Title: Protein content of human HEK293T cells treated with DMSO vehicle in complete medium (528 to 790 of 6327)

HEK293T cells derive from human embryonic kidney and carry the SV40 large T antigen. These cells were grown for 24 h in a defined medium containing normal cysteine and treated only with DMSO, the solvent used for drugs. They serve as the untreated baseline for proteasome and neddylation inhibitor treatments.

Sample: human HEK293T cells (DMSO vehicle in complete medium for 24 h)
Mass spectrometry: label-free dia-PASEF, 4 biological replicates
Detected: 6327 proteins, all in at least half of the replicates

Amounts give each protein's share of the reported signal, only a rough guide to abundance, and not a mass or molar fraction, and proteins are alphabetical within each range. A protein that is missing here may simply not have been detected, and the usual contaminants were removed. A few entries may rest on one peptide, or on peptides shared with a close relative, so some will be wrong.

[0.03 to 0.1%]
AK2 (Adenylate kinase 2, mitochondrial) [P54819]; ATXN7L3B (Ataxin-7-like protein 3B) [Q96GX2]; BID (BH3-interacting domain death agonist) [P55957]; BSDC1 (BSD domain-containing protein 1) [Q9NW68]; C1orf52 (UPF0690 protein C1orf52) [Q8N6N3]; C9orf78 (Splicing factor C9orf78) [Q9NZ63]; CANX (Calnexin) [P27824]; CCDC86 (Coiled-coil domain-containing protein 86) [Q9H6F5]; CDC5L (Cell division cycle 5-like protein) [Q99459]; CHMP4A (Charged multivesicular body protein 4a) [Q9BY43]; CNN3 (Calponin-3) [Q15417]; CRKL (Crk-like protein) [P46109]; CTSB (Cathepsin B) [P07858]; CTSD (Cathepsin D) [P07339]; CYCS (Cytochrome c) [P99999]; DAP (Death-associated protein 1) [P51397].
DHX9 (ATP-dependent RNA helicase A) [Q08211]; DNAJC9 (DnaJ homolog subfamily C member 9) [Q8WXX5]; DNASE2 (Deoxyribonuclease-2-alpha) [O00115]; GON7 (EKC/KEOPS complex subunit GON7) [Q9BXV9]; GRN (Progranulin) [P28799]; H1-10 (Histone H1.10) [Q92522]; HINT2 (Adenosine 5'-monophosphoramidase HINT2) [Q9BX68]; HSP90AB2P (Putative heat shock protein HSP 90-beta 2) [Q58FF8]; KRI1 (Protein KRI1 homolog) [Q8N9T8]; LUC7L (Putative RNA-binding protein Luc7-like 1) [Q9NQ29]; LUC7L3 (Luc7-like protein 3) [O95232]; MMTAG2 (Multiple myeloma tumor-associated protein 2) [Q9BU76]; MTDH (Protein LYRIC) [Q86UE4]; NSFL1C (NSFL1 cofactor p47) [Q9UNZ2]; NUDT5 (ADP-sugar pyrophosphatase) [Q9UKK9]; NUFIP2 (FMR1-interacting protein NUFIP2) [Q7Z417].
NUTF2 (Nuclear transport factor 2) [P61970]; PCBP1 (Poly(rC)-binding protein 1) [Q15365]; PHAX (Phosphorylated adapter RNA export protein) [Q9H814]; PLIN3 (Perilipin-3) [O60664]; POLE4 (DNA polymerase epsilon subunit 4) [Q9NR33]; PRCC (Proline-rich protein PRCC) [Q92733]; PRDX2 (Peroxiredoxin-2) [P32119]; PSMB6 (Proteasome subunit beta type-6) [P28072]; RNASEH2C (Ribonuclease H2 subunit C) [Q8TDP1]; RPE (Ribulose-phosphate 3-epimerase) [Q96AT9]; RPL27A (Large ribosomal subunit protein uL15) [P46776]; RPL8 (Large ribosomal subunit protein uL2) [P62917]; SCAF4 (SR-related and CTD-associated factor 4) [O95104]; SLIRP (SRA stem-loop-interacting RNA-binding protein, mitochondrial) [Q9GZT3]; SNCA (Alpha-synuclein) [P37840]; SPAG7 (Sperm-associated antigen 7) [O75391].
SS18 (Protein SSXT) [Q15532]; SUB1 (Activated RNA polymerase II transcriptional coactivator p15) [P53999]; TACC3 (Transforming acidic coiled-coil-containing protein 3) [Q9Y6A5]; TIMM9 (Mitochondrial import inner membrane translocase subunit Tim9) [Q9Y5J7]; TMOD3 (Tropomodulin-3) [Q9NYL9]; TXLNA (Alpha-taxilin) [P40222]; UBR7 (Putative E3 ubiquitin-protein ligase UBR7) [Q8N806]; WBP11 (WW domain-binding protein 11) [Q9Y2W2]; WNK1 (Serine/threonine-protein kinase WNK1) [Q9H4A3]; YWHAG (14-3-3 protein gamma) [P61981]; ZFAND6 (AN1-type zinc finger protein 6) [Q6FIF0].

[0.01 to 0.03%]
ABCF1 (ATP-binding cassette sub-family F member 1) [Q8NE71]; ACBD7 (Acyl-CoA-binding domain-containing protein 7) [Q8N6N7]; AIMP1 (Aminoacyl tRNA synthase complex-interacting multifunctional protein 1) [Q12904]; ANAPC16 (Anaphase-promoting complex subunit 16) [Q96DE5]; ARGLU1 (Arginine and glutamate-rich protein 1) [Q9NWB6]; ARHGDIA (Rho GDP-dissociation inhibitor 1) [P52565]; ASDURF (ASNSD1 upstream open reading frame protein) [L0R819]; ATF7 (Cyclic AMP-dependent transcription factor ATF-7) [P17544]; ATXN2 (Ataxin-2) [Q99700]; BACC1 (BPTF-associated chromatin complex component 1) [Q8IXM2]; BAG2 (BAG family molecular chaperone regulator 2) [O95816]; BAG4 (BAG family molecular chaperone regulator 4) [O95429]; BCAS2 (Pre-mRNA-splicing factor SPF27) [O75934]; BCL7A (B-cell CLL/lymphoma 7 protein family member A) [Q4VC05]; BLOC1S2 (Biogenesis of lysosome-related organelles complex 1 subunit 2) [Q6QNY1]; BOD1L1 (Biorientation of chromosomes in cell division protein 1-like 1) [Q8NFC6]; BOLA1 (BolA-like protein 1) [Q9Y3E2].
C12orf57 (Protein C10) [Q99622]; C15orf40 (UPF0235 protein C15orf40) [Q8WUR7]; C8orf33 (UPF0488 protein C8orf33) [Q9H7E9]; CA2 (Carbonic anhydrase 2) [P00918]; CAAP1 (Caspase activity and apoptosis inhibitor 1) [Q9H8G2]; CARMIL2 (Capping protein, Arp2/3 and myosin-I linker protein 2) [Q6F5E8]; CCDC117 (Coiled-coil domain-containing protein 117) [Q8IWD4]; CCDC12 (Coiled-coil domain-containing protein 12) [Q8WUD4]; CCDC97 (Coiled-coil domain-containing protein 97) [Q96F63]; CCS (Copper chaperone for superoxide dismutase) [O14618]; CCT5 (T-complex protein 1 subunit epsilon) [P48643]; CEP170 (Centrosomal protein of 170 kDa) [Q5SW79]; CGGBP1 (CGG triplet repeat-binding protein 1) [Q9UFW8]; CHCHD3 (MICOS complex subunit MIC19) [Q9NX63]; CHD7 (Chromodomain-helicase-DNA-binding protein 7) [Q9P2D1]; CHERP (Calcium homeostasis endoplasmic reticulum protein) [Q8IWX8]; CHMP1A (Charged multivesicular body protein 1a) [Q9HD42].
CHMP2B (Charged multivesicular body protein 2b) [Q9UQN3]; CHTOP (Chromatin target of PRMT1 protein) [Q9Y3Y2]; CLIP1 (CAP-Gly domain-containing linker protein 1) [P30622]; CMC2 (COX assembly mitochondrial protein 2 homolog) [Q9NRP2]; CMC4 (Cx9C motif-containing protein 4) [P56277]; COPRS (Coordinator of PRMT5 and differentiation stimulator) [Q9NQ92]; CPSF6 (Cleavage and polyadenylation specificity factor subunit 6) [Q16630]; CREB1 (Cyclic AMP-responsive element-binding protein 1) [P16220]; CTSL (Procathepsin L) [P07711]; CUSTOS (Protein CUSTOS) [Q96C57]; DAZAP1 (DAZ-associated protein 1) [Q96EP5]; DNAJB1 (DnaJ homolog subfamily B member 1) [P25685]; DNMT1 (DNA (cytosine-5)-methyltransferase 1) [P26358]; DNPH1 (5-hydroxymethyl-dUMP N-hydrolase) [O43598]; DOHH (Deoxyhypusine hydroxylase) [Q9BU89]; EEA1 (Early endosome antigen 1) [Q15075]; EIF1AD (Probable RNA-binding protein EIF1AD) [Q8N9N8].
EIF4EBP2 (Eukaryotic translation initiation factor 4E-binding protein 2) [Q13542]; EIF5B (Eukaryotic translation initiation factor 5B) [O60841]; EMD (Emerin) [P50402]; EML4 (Echinoderm microtubule-associated protein-like 4) [Q9HC35]; ESF1 (ESF1 homolog) [Q9H501]; ESYT1 (Extended synaptotagmin-1) [Q9BSJ8]; FAM107B (Protein FAM107B) [Q9H098]; FLYWCH2 (FLYWCH family member 2) [Q96CP2]; GASK1A (Golgi-associated kinase 1A) [Q9UFP1]; GATC (Glutamyl-tRNA(Gln) amidotransferase subunit C, mitochondrial) [O43716]; GEMIN6 (Gem-associated protein 6) [Q8WXD5]; GOLGA3 (Golgin subfamily A member 3) [Q08378]; GOLGA4 (Golgin subfamily A member 4) [Q13439]; GOLGA5 (Golgin subfamily A member 5) [Q8TBA6]; GPALPP1 (GPALPP motifs-containing protein 1) [Q8IXQ4]; HCFC1 (Host cell factor 1) [P51610]; HDGFL3 (Hepatoma-derived growth factor-related protein 3) [Q9Y3E1].
HEXIM1 (Protein HEXIM1) [O94992]; HIRIP3 (HIRA-interacting protein 3) [Q9BW71]; HNRNPH3 (Heterogeneous nuclear ribonucleoprotein H3) [P31942]; HNRNPL (Heterogeneous nuclear ribonucleoprotein L) [P14866]; HSPH1 (Heat shock protein 105 kDa) [Q92598]; HTATSF1 (17S U2 SnRNP complex component HTATSF1) [O43719]; IK (Protein Red) [Q13123]; IKBKG (NF-kappa-B essential modulator) [Q9Y6K9]; ILF3 (Interleukin enhancer-binding factor 3) [Q12906]; INA (Alpha-internexin) [Q16352]; INIP (SOSS complex subunit C) [Q9NRY2]; IQGAP1 (Ras GTPase-activating-like protein IQGAP1) [P46940]; IRF2BP2 (Interferon regulatory factor 2-binding protein 2) [Q7Z5L9]; ISCA2 (Iron-sulfur cluster assembly 2 homolog, mitochondrial) [Q86U28]; IWS1 (Protein IWS1 homolog) [Q96ST2]; KDM5C (Lysine-specific demethylase 5C) [P41229]; KGD4 (Alpha-ketoglutarate dehydrogenase component 4) [P82909].
KLC4 (Kinesin light chain 4) [Q9NSK0]; KTN1 (Kinectin) [Q86UP2]; LAMP1 (Lysosome-associated membrane glycoprotein 1) [P11279]; LGALS1 (Galectin-1) [P09382]; LIMA1 (LIM domain and actin-binding protein 1) [Q9UHB6]; LIN7C (Protein lin-7 homolog C) [Q9NUP9]; LLPH (Protein LLP homolog) [Q9BRT6]; LRPAP1 (Alpha-2-macroglobulin receptor-associated protein) [P30533]; LRRC59 (Leucine-rich repeat-containing protein 59) [Q96AG4]; LSM14A (Protein LSM14 homolog A) [Q8ND56]; MAGI1 (Membrane-associated guanylate kinase, WW and PDZ domain-containing protein 1) [Q96QZ7]; MAP1B (Microtubule-associated protein 1B) [P46821]; MAP7D3 (MAP7 domain-containing protein 3) [Q8IWC1]; MAX (Protein max) [P61244]; MBD3 (Methyl-CpG-binding domain protein 3) [O95983]; MLLT11 (Protein AF1q) [Q13015]; MPHOSPH10 (U3 small nucleolar ribonucleoprotein protein MPP10) [O00566].
MPHOSPH6 (M-phase phosphoprotein 6) [Q99547]; MRPL40 (Large ribosomal subunit protein mL40) [Q9NQ50]; MRPL42 (Large ribosomal subunit protein mL42) [Q9Y6G3]; MT2A (Metallothionein-2) [P02795]; NDUFA2 (NADH dehydrogenase [ubiquinone] 1 alpha subcomplex subunit 2) [O43678]; NDUFS4 (NADH dehydrogenase [ubiquinone] iron-sulfur protein 4, mitochondrial) [O43181]; NDUFV2 (NADH dehydrogenase [ubiquinone] flavoprotein 2, mitochondrial) [P19404]; NELFE (Negative elongation factor E) [P18615]; NFU1 (NFU1 iron-sulfur cluster scaffold homolog, mitochondrial) [Q9UMS0]; NIN (Ninein) [Q8N4C6]; NOL7 (U3 small nucleolar RNA-associated protein NOL7) [Q9UMY1]; NOP16 (Nucleolar protein 16) [Q9Y3C1]; NPC2 (NPC intracellular cholesterol transporter 2) [P61916]; NUDC (Nuclear migration protein nudC) [Q9Y266]; NUDCD2 (NudC domain-containing protein 2) [Q8WVJ2]; NUP153 (Nuclear pore complex protein Nup153) [P49790]; NUP50 (Nuclear pore complex protein Nup50) [Q9UKX7].
PAF1 (RNA polymerase II-associated factor 1 homolog) [Q8N7H5]; PALM3 (Paralemmin-3) [A6NDB9]; PBDC1 (Protein PBDC1) [Q9BVG4]; PCBD1 (Pterin-4-alpha-carbinolamine dehydratase) [P61457]; PCBP2 (Poly(rC)-binding protein 2) [Q15366]; PDLIM4 (PDZ and LIM domain protein 4) [P50479]; PGK1 (Phosphoglycerate kinase 1) [P00558]; PHF6 (PHD finger protein 6) [Q8IWS0]; PNPO (Pyridoxine-5'-phosphate oxidase) [Q9NVS9]; POLR1G (DNA-directed RNA polymerase I subunit RPA34) [O15446]; POLR2D (DNA-directed RNA polymerase II subunit RPB4) [O15514]; POLR3G (DNA-directed RNA polymerase III subunit RPC7) [O15318]; PPHLN1 (Periphilin-1) [Q8NEY8]; PPP1R12A (Protein phosphatase 1 regulatory subunit 12A) [O14974]; PSMA5 (Proteasome subunit alpha type-5) [P28066]; PSMC3 (26S proteasome regulatory subunit 6A) [P17980]; PTBP1 (Polypyrimidine tract-binding protein 1) [P26599].
PTRHD1 (Putative peptidyl-tRNA hydrolase PTRHD1) [Q6GMV3]; PUM1 (Pumilio homolog 1) [Q14671]; RABEP1 (Rab GTPase-binding effector protein 1) [Q15276]; RABIF (Guanine nucleotide exchange factor MSS4) [P47224]; RBM14 (RNA-binding protein 14) [Q96PK6]; RBM17 (Splicing factor 45) [Q96I25]; RCC1 (Regulator of chromosome condensation) [P18754]; RNF113A (E3 ubiquitin-protein ligase RNF113A) [O15541]; RNF114 (E3 ubiquitin-protein ligase RNF114) [Q9Y508]; RPA2 (Replication protein A 32 kDa subunit) [P15927]; RPL12 (Large ribosomal subunit protein uL11) [P30050]; RPL38 (Large ribosomal subunit protein eL38) [P63173]; RPL7 (Large ribosomal subunit protein uL30) [P18124]; RPS16 (Small ribosomal subunit protein uS9) [P62249]; RPS20 (Small ribosomal subunit protein uS10) [P60866]; RPS3A (Small ribosomal subunit protein eS1) [P61247]; RPS6 (Small ribosomal subunit protein eS6) [P62753].
RPS8 (Small ribosomal subunit protein eS8) [P62241]; RPSA (Small ribosomal subunit protein uS2) [P08865]; RRP1B (Ribosomal RNA processing protein 1 homolog B) [Q14684]; RRS1 (Ribosome biogenesis regulatory protein homolog) [Q15050]; RSRC1 (Serine/Arginine-related protein 53) [Q96IZ7]; RTF1 (RNA polymerase-associated protein RTF1 homolog) [Q92541]; RTN4 (Reticulon-4) [Q9NQC3]; SCAF11 (Protein SCAF11) [Q99590]; SCRN1 (Secernin-1) [Q12765]; SDF4 (45 kDa calcium-binding protein) [Q9BRK5]; SEC16A (Protein transport protein Sec16A) [O15027]; SETD7 (Histone-lysine N-methyltransferase SETD7) [Q8WTS6]; SHTN1 (Shootin-1) [A0MZ66]; SNRPA1 (U2 small nuclear ribonucleoprotein A') [P09661]; SNRPF (Small nuclear ribonucleoprotein F) [P62306]; SNX12 (Sorting nexin-12) [Q9UMY4]; SNX18 (Sorting nexin-18) [Q96RF0].
SOD2 (Superoxide dismutase [Mn], mitochondrial) [P04179]; SON (Protein SON) [P18583]; SPC24 (Kinetochore protein Spc24) [Q8NBT2]; SPECC1 (Cytospin-B) [Q5M775]; SRI (Sorcin) [P30626]; SSB (Lupus La protein) [P05455]; SSNA1 (Microtubule nucleation factor SSNA1) [O43805]; STUB1 (E3 ubiquitin-protein ligase CHIP) [Q9UNE7]; STX4 (Syntaxin-4) [Q12846]; SUGT1 (Protein SGT1 homolog) [Q9Y2Z0]; SUMF2 (Inactive C-alpha-formylglycine-generating enzyme 2) [Q8NBJ7]; SZRD1 (SUZ RNA-binding domain-containing) [Q7Z422]; TARS1 (Threonine--tRNA ligase 1, cytoplasmic) [P26639]; TNKS1BP1 (182 kDa tankyrase-1-binding protein) [Q9C0C2]; TOP1 (DNA topoisomerase 1) [P11387]; TRIAP1 (TP53-regulated inhibitor of apoptosis 1) [O43715]; TSC22D1 (TSC22 domain family protein 1) [Q15714].
TSC22D3 (TSC22 domain family protein 3) [Q99576]; TSC22D4 (TSC22 domain family protein 4) [Q9Y3Q8]; TUT4 (Terminal uridylyltransferase 4) [Q5TAX3]; UBAP2 (Ubiquitin-associated protein 2) [Q5T6F2]; UBL4A (Ubiquitin-like protein 4A) [P11441]; UPF3B (Regulator of nonsense transcripts 3B) [Q9BZI7]; UTP14A (U3 small nucleolar RNA-associated protein 14 homolog A) [Q9BVJ6]; VCP (Transitional endoplasmic reticulum ATPase) [P55072]; WASHC2A (WASH complex subunit 2A) [Q641Q2]; WDR44 (WD repeat-containing protein 44) [Q5JSH3]; YAP1 (Transcriptional coactivator YAP1) [P46937]; YWHAQ (14-3-3 protein theta) [P27348]; ZC3H4 (Zinc finger CCCH domain-containing protein 4) [Q9UPT8]; ZMAT2 (Zinc finger matrin-type protein 2) [Q96NC0]; ZNF503 (Zinc finger protein 503) [Q96F45]; ZNF703 (Zinc finger protein 703) [Q9H7S9]; ZNF706 (Zinc finger protein 706) [Q9Y5V0].